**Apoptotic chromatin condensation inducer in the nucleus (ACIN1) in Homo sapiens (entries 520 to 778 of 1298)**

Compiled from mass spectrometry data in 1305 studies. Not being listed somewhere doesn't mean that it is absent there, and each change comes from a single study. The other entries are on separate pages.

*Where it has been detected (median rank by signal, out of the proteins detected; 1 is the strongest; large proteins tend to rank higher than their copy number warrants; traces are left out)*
  LGG275 astrocytoma cells — #1400 of 5300 (1 study)
  ileum — #1200 of 3500 (1 study)
  SK-MEL-147 cells — #1800 of 8000 (1 study)
  MOLM-13 cells — #1400 of 4800 (4 studies, 580 to 1600)
  meibomian gland carcinoma cells — #1200 of 3800 (1 study)
  epithelium overlying fibroblastic foci — #990 of 2500 (1 study)
  tonsil — #1400 of 5000 (1 study)
  KM12C cells — #1600 of 6800 (1 study)
  HPDE cells — #1000 of 2500 (1 study)
  monocyte-derived dendritic cells — #920 of 2100 (1 study)
  epidermis of skin equivalent — #1200 of 3700 (1 study)
  iPSC-derived midbrain progenitor cells — #1600 of 6700 (1 study)
  pancreas — #1200 of 3600 (6 studies, 710 to 1600)
  143B cells — #1300 of 4500 (1 study)
  colorectal tumor — #1300 of 4000 (5 studies, 1100 to 1900)
  SiHa cells — #760 of 1400 (1 study)
  bladder cancer cell lines — #1400 of 4900 (1 study)
  Purkinje cells — #1200 of 3400 (1 study)
  kidney — #1300 of 3900 (5 studies, 900 to 2500)
  H1688 cells — #950 of 2200 (1 study)
  MKN cells — #970 of 2200 (1 study)
  monocyte-derived macrophages — #1600 of 5700 (7 studies, 1300 to 3600)
  hepatic stellate cells — #1700 of 6400 (1 study)
  intestinal epithelial cell monolayers — #1500 of 5500 (1 study)
  T47D cells — #1400 of 4800 (7 studies, 420 to 1700)
  GAMG cells — #1700 of 7000 (2 studies, 630 to 2800)
  pancreatic tumor epithelium — #1200 of 3200 (1 study)
  CD4+ CAR-T cells — #1500 of 5100 (1 study)
  skull — #1400 of 4200 (2 studies, 1000 to 1700)
  SNU-387 cells — #1700 of 6300 (2 studies, 1200 to 2100)
  IGROV1 cells — #1500 of 5200 (1 study)
  Caki-1 cells — #1100 of 2800 (2 studies, 890 to 1300)
  frontal lobe — #1200 of 3000 (1 study)
  pheochromocytoma cells — #1300 of 3600 (1 study)
  alveolar type 2 epithelial cells — #1100 of 2600 (1 study)
  CD8+ T cells — #1100 of 2600 (3 studies, 620 to 1700)
  gastric tumor tissue immune cells — #860 of 1600 (1 study)
  transplanted colon organoids — #1500 of 4700 (1 study)
  neural stem cells — #2000 of 8400 (2 studies, 710 to 3200)
  iPSC-derived macrophages — #1400 of 4500 (4 studies, 1200 to 2000)
  metastatic tumor — #980 of 2100 (1 study)
  trophectoderm stem cells — #1200 of 3000 (1 study)
  iPSC-derived skeletal muscle cells — #740 of 1200 (1 study)
  liver spheroids — #1700 of 5900 (1 study)
  PL45 cells — #1100 of 2500 (1 study)
  iPSC-derived cortical neurons — #1600 of 5500 (2 studies, 1100 to 2100)
  metastatic pancreatic ductal adenocarcinoma tumor — #1800 of 7000 (1 study)
  macrophages — #1400 of 3900 (1 study)
  differentiated neurons — #1200 of 3200 (1 study)
  granulosa cells — #1400 of 4000 (4 studies, 1200 to 1900)
  AC16 cells — #1800 of 6500 (2 studies, 1500 to 2000)
  colon mucosa — #1400 of 3700 (4 studies, 930 to 1500)
  lung tumor — #1500 of 4700 (5 studies, 880 to 4200)
  C-33 A cells — #830 of 1400 (1 study)
  RCC4 cells — #1800 of 6300 (1 study)
  blood serum — #820 of 1300 (1 study)
  blood neutrophils — #1400 of 4000 (5 studies, 1200 to 1600)
  neutrophils — #1200 of 2900 (5 studies, 730 to 2000)
  C3A cells — #1300 of 3400 (1 study)
  dermal fibroblasts — #1700 of 5700 (8 studies, middle half 1600 to 2200)
  limbal epithelial stem cells — #1500 of 4100 (1 study)
  iPSC-derived neural stem cells (Homo sapiens with Zika virus) — #890 of 1500 (1 study)
  NUGC cells — #1100 of 2200 (1 study)
  liver metastasis — #1900 of 7000 (1 study)
  small airway — #1200 of 2600 (1 study)
  monocyte-derived mature dendritic cells (Homo sapiens with Human alphaherpesvirus 2) — #1400 of 3900 (1 study)
  skin — #1400 of 3600 (8 studies, middle half 1200 to 2100)
  neuroepithelial stem cells — #1300 of 3200 (1 study)
  interventricular septum — #1700 of 5400 (1 study)
  intestine — #1100 of 2400 (2 studies, 820 to 1500)
  cholangiocytes — #2000 of 7500 (1 study)
  HFE cells — #960 of 1700 (1 study)
  ReN-derived astrocytes — #1100 of 2300 (1 study)
  iPSC-derived neural stem cells — #910 of 1500 (1 study)
  SK-N-BE(2)-C cells — #1600 of 4700 (1 study)
  adipose tissue mast cells — #1300 of 3000 (1 study)
  monocyte-derived mature dendritic cells — #1500 of 3900 (1 study)
  cardiac microtissue — #1400 of 3300 (1 study)
  CD8+ T cell clones — #1300 of 2800 (1 study)
  mature monocyte-derived dendritic cells — #1500 of 3800 (1 study)
  head and neck squamous cell carcinoma tumor — #2300 of 9200 (1 study)
  pelvis — #1800 of 5400 (1 study)
  teratoma — #1400 of 3400 (1 study)
  glioblastoma tumor — #1300 of 3100 (1 study)
  iPSC-derived neural stem cells (Homo sapiens with Dengue virus) — #930 of 1500 (1 study)
  PC-3 cells — #1700 of 5200 (9 studies, middle half 1200 to 2200)
  skin mast cells — #1300 of 2900 (1 study)
  vertebra — #1800 of 5700 (1 study)
  CHP-212 cells — #1100 of 1900 (1 study)
  endothelial colony forming cells — #2200 of 8300 (1 study)
  placental villi — #1400 of 3200 (1 study)
  lung microvascular endothelial cells — #1600 of 4600 (1 study)
  placental villi (Homo sapiens with Zika virus) — #1400 of 3200 (1 study)
  HCA2 fibroblasts — #1100 of 2000 (1 study)
  keratinocytes — #1600 of 4200 (5 studies, 850 to 2000)
  adipose-derived stem cells — #1400 of 3100 (1 study)
  Hs 766T cells — #1200 of 2400 (2 studies)
  bronchoalveolar lavage fluid — #1400 of 3300 (2 studies, 860 to 2000)
  adrenal gland — #2000 of 6300 (3 studies, 1400 to 2100)
  podocytes — #1300 of 2900 (1 study)
  lung — #1400 of 3100 (11 studies, middle half 1100 to 1700)
  bone marrow mesenchymal stromal cells — #1700 of 4800 (2 studies, 1600 to 1900)
  JHOC-5 cells — #2100 of 6900 (2 studies, 1700 to 2400)
  lymph node perfusate — #960 of 1500 (1 study)
  breast — #2000 of 6600 (2 studies, 510 to 3600)
  HFF-1 cells — #1700 of 4700 (4 studies, 850 to 2400)
  exocrine pancreas parenchyma — #1200 of 2500 (1 study)
  patient-derived tumoroids — #2000 of 6600 (1 study)
  cytotrophoblast progenitor cells — #1400 of 2900 (1 study)
  myospheres — #1300 of 2500 (1 study)
  thyroid gland — #1600 of 4100 (2 studies, 1500 to 1700)
  intestinal organoid monolayers (Homo sapiens with microbial community) — #2000 of 6300 (1 study)
  QH cells — #1500 of 3500 (1 study)
  pancreatic stellate cells — #1700 of 4200 (1 study)
  cardiac organoids — #1900 of 5200 (2 studies, 1300 to 2400)
  organotypic epidermis — #2100 of 6700 (1 study)
  gastric tumor tissue — #1000 of 1500 (1 study)
  oral squamous cell carcinoma tissue — #1100 of 1700 (1 study)
  foreskin fibroblasts — #1400 of 3000 (3 studies, 510 to 1900)
  mature monocyte-derived dendritic cells (Homo sapiens with human herpesvirus 1) — #1600 of 3800 (1 study)
  RT-112 cells — #1300 of 2600 (2 studies, 960 to 1700)
  BLM cells — #2300 of 7700 (1 study)
  stem cell-derived cardiomyocyte aggregates — #1700 of 4000 (1 study)
  skin fibroblasts — #1700 of 4300 (6 studies, 770 to 2400)
  SK-N-BE(2) cells — #2200 of 6600 (2 studies, 490 to 3800)
  blastocyst — #2000 of 5800 (1 study)
  myotubes — #1600 of 3700 (2 studies, 1500 to 1800)
  skin organoid epidermis — #2300 of 7100 (1 study)
  endometrium — #1700 of 4000 (1 study)
  pancreatic ductal adenocarcinoma xenograft (Homo sapiens with Mus musculus) — #1400 of 2800 (1 study)
  myoblasts — #1600 of 3400 (1 study)
  melanoma tumor — #1400 of 2700 (1 study)
  epidermis — #1300 of 2400 (2 studies, 1300 to 1400)
  myoblasts (Homo sapiens with Zika virus) — #1600 of 3300 (1 study)
  white matter — #2300 of 6900 (1 study)
  WI-38 cells — #1400 of 2500 (1 study)
  bone marrow mesenchymal progenitor cells — #1600 of 3500 (1 study)
  BT12 cells — #1300 of 2400 (1 study)
  epithelial cells — #1500 of 2900 (1 study)
  KGN cells — #1800 of 4100 (3 studies, 1100 to 2300)
  HepAD38 cells — #1800 of 4400 (1 study)
  mature monocyte-derived dendritic cells (Homo sapiens with human herpesvirus 2) — #1700 of 3800 (1 study)
  pelvis bone marrow — #2100 of 5500 (1 study)
  colon goblet cells — #2300 of 6800 (1 study)
  substantia nigra — #2000 of 5200 (1 study)
  SK-HEP-1 cells — #1700 of 3600 (1 study)
  skull bone marrow — #1800 of 4300 (1 study)
  brain — #2000 of 5100 (3 studies, 1700 to 2600)
  HFF-1 cells (Homo sapiens with Monkeypox virus) — #1600 of 3000 (1 study)
  skeletal muscle fibers — #1400 of 2400 (2 studies, 1100 to 1700)
  monocyte-derived mature dendritic cells (Homo sapiens with Human alphaherpesvirus 1) — #1800 of 3900 (1 study)
  MUTZ-3 cells — #1800 of 4200 (1 study)
  amniotic fluid cells — #1500 of 2700 (1 study)
  kidney cortex — #1700 of 3600 (2 studies, 390 to 3000)
  cerebellum — #1800 of 3700 (4 studies, 1000 to 2100)
  HepaRG cells — #1400 of 2200 (1 study)
  circulating osteoprogenitor cells — #1500 of 2900 (1 study)
  OMM2.5 cells — #1700 of 3400 (1 study)
  HGEK-16 gingival keratinocytes (Homo sapiens with Aggregatibacter aphrophilus) — #1700 of 3300 (1 study)
  skeletal muscle myotubes — #1700 of 3400 (2 studies, 1500 to 2000)
  pancreatic β-like cell spheroids — #1400 of 2400 (1 study)
  CA1 region of hippocampus — #2100 of 5300 (1 study)
  Huh7 cells (Homo sapiens with Zika virus) — #1200 of 1800 (1 study)
  Huh7 cells (Homo sapiens with Dengue virus) — #1300 of 1800 (1 study)
  CaOV3 cells — #2100 of 5000 (1 study)
  HGEK-16 gingival keratinocytes — #1700 of 3100 (1 study)
  colon submucosa/wall — #1600 of 3000 (1 study)
  triple-negative breast cancer cells — #1400 of 2300 (1 study)
  liver — #2100 of 4800 (16 studies, middle half 1700 to 2500)
  primary hepatocytes — #2200 of 5400 (2 studies, 2200 to 2300)
  heart left ventricle — #2500 of 6800 (2 studies, 1500 to 3500)
  iPSC-derived dopaminergic neurons — #2800 of 8800 (1 study)
  hippocampal graft (Homo sapiens with Mus musculus) — #2700 of 7600 (1 study)
  olfactory mucosa — #1800 of 3300 (1 study)
  gingival fibroblasts (Homo sapiens with Human alphaherpesvirus 1) — #2200 of 5200 (1 study)
  KURAMOCHI cells — #2200 of 5100 (1 study)
  HMEC-1 cells — #1800 of 3300 (1 study)
  OVSAHO cells — #2200 of 5000 (1 study)
  urinary bladder — #2100 of 4600 (1 study)
  esophageal epithelium — #1600 of 2500 (1 study)
  microglia — #2700 of 7200 (1 study)
  cardiac fibroblasts — #1800 of 3200 (2 studies, 1500 to 2000)
  brown adipocytes — #1700 of 3100 (1 study)
  3D bone model — #1800 of 3300 (1 study)
  Huh-7 Lunet cells — #1600 of 2700 (1 study)
  soleus muscle — #2400 of 5800 (1 study)
  aortic smooth muscle cells — #2300 of 5300 (1 study)
  NCI-H1650 cells — #1900 of 3300 (1 study)
  H4 neuroglioma cells — #1900 of 3500 (1 study)
  coronary artery smooth muscle cells — #1900 of 3600 (2 studies, 1800 to 2000)
  HGEK-16 gingival keratinocytes (Homo sapiens with Aggregatibacter actinomycetemcomitans) — #1900 of 3300 (1 study)
  dorsolateral prefrontal cortex — #1700 of 2800 (1 study)
  temporal lobe — #2000 of 3800 (1 study)
  sonicate fluid — #1700 of 2700 (1 study)
  meninges — #1800 of 3100 (1 study)
  vertebra bone marrow — #2400 of 5400 (1 study)
  ES-2 cells — #2300 of 4800 (1 study)
  differentiated neural progenitor cells — #2500 of 5900 (1 study)
  induced hepatocytes — #2500 of 5900 (1 study)
  UPMM3 cells — #1900 of 3200 (1 study)
  intracellular in epithelial cells (Pseudomonas aeruginosa with Homo sapiens) — #2200 of 4200 (1 study)
  high-grade glioma — #2000 of 3500 (2 studies, 1400 to 2500)
  Tig120 fibroblasts — #2000 of 3500 (1 study)
  uterine fluid — #1700 of 2400 (1 study)
  hippocampus — #2300 of 4700 (2 studies, 2000 to 2700)
  RERF-LC-KJ cells — #1900 of 3300 (1 study)
  HGEK-16 gingival keratinocytes (Homo sapiens with Aggregatibacter aphrophilus with Aggregatibacter actinomycetemcomitans) — #2000 of 3300 (1 study)
  left ventricle myocardium — #1800 of 2800 (1 study)
  left ventricle — #2700 of 6200 (3 studies, 2100 to 2800)
  paraganglioma — #2000 of 3500 (1 study)
  UPMM2 cells — #1900 of 3000 (1 study)
  hepatocytes — #2200 of 4100 (5 studies, 1200 to 2400)
  bile duct — #2400 of 4600 (1 study)
  subcutaneous adipose tissue — #2400 of 4800 (2 studies, 2300 to 2500)
  SU-DIPGXIII cells — #1800 of 2600 (1 study)
  skeletal muscle — #2600 of 5100 (1 study)
  cerebral cortex — #2700 of 5500 (4 studies, 2400 to 3600)
  prostate tumor orthograft (Homo sapiens with Mus musculus) — #2000 of 3000 (1 study)
  jejunal enterocytes — #2900 of 6200 (1 study)
  UPMD2 cells — #2100 of 3200 (1 study)
  carotid atherosclerotic plaque — #2400 of 4400 (1 study)
  right atrium — #2700 of 5200 (2 studies, 2600 to 2800)
  92-1 cells — #2000 of 2900 (1 study)
  temporal cortex — #2700 of 5300 (1 study)
  iPSC-derived midbrain dopaminergic neurons — #3100 of 6800 (2 studies, 3000 to 3200)
  NIH:OVCAR-3 cells — #2600 of 4900 (1 study)
  premotor cortex — #2300 of 3700 (1 study)
  LX-2 cells — #3300 of 7300 (2 studies, 3200 to 3400)
  parietal cortex — #2400 of 3700 (1 study)
  frontal cortex — #2800 of 5100 (2 studies, 2300 to 3300)
  hepatocyte spheroids — #2400 of 3700 (1 study)
  left atrium — #2900 of 5300 (1 study)
  ABC-1 cells — #2300 of 3300 (1 study)
  heart — #2700 of 4200 (3 studies, 1700 to 3000)
  jejunal enteroids — #3400 of 6700 (1 study)
  IMR-90 cells — #3800 of 7500 (1 study)
  perirhinal cortex — #3100 of 4900 (1 study)
  jejunal mucosa — #3600 of 6400 (1 study)
  thoracic aorta — #3800 of 6800 (1 study)
  sperm — #3700 of 6300 (2 studies, 2700 to 4700)
  myocardium — #3900 of 6000 (1 study)

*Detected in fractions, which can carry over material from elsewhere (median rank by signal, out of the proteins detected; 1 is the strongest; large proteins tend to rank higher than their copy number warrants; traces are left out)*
  Huh7 cells, nucleus — #38 of 4200 (1 study)
  HAP1 cells, nucleus — #63 of 2400 (1 study)
  fibroblasts, nucleus — #110 of 6600 (1 study)
  fibroblasts, nucleus (Homo sapiens with Murine respirovirus) — #110 of 6600 (1 study)
  REH cells, nucleus — #66 of 1400 (1 study)
  Jurkat cells, extracellular vesicles — #140 of 4600 (1 study)
  KBM-7 cells, chromatin — #120 of 3200 (1 study)
  HL-60 cells, nucleus — #83 of 1300 (1 study)
  RPE1 cells, chromatin — #160 of 4600 (1 study)
  U2OS cells, chromatin — #150 of 3600 (2 studies, 120 to 180)
  HEK293F cells, nucleus — #180 of 5100 (1 study)
  HEK293 cells, Sarkosyl-soluble fraction — #180 of 3300 (1 study)
  Jurkat cells, nucleus — #140 of 1900 (1 study)
  Man-13 embryonic stem cells, culture medium — #180 of 2300 (1 study)
  SU-DHL-5 cells, chromatin — #220 of 3400 (1 study)
  HEK293 cells, polysome fractions 9-10 — #210 of 2900 (1 study)
  HEK293 cells, chromatin — #260 of 4500 (1 study)
  HEK293 cells, polysome fractions 11-20 — #200 of 2300 (1 study)